# Homo sapiens CREBL2 (cAMP-responsive element-binding protein-like 2)

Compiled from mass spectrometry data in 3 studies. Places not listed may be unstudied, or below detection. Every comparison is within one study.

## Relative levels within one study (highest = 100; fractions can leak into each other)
- COG-LL-355h cells 100, COG-LL-402h cells 81, TALL-104 cells 77, MHH-CALL-3 cells 73, down to MOLT-17 cells 14

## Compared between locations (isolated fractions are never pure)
- nucleus vs cytosol, resting cells — Homo sapiens CD4+ T cells — 5.9x higher (n=3)

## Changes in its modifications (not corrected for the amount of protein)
- K10 acetylation (O60519): KANSL2 knockout vs wild type — human JJN3 multiple myeloma cells — 1.9x lower (n=4)